== FA 28:6 ==

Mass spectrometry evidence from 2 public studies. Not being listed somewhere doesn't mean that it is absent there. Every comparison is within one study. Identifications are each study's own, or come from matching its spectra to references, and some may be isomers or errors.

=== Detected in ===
adrenal gland (Mus musculus) [1 study]
testis (Mus musculus) [1 study]
epididymal adipose tissue (Mus musculus) [1 study]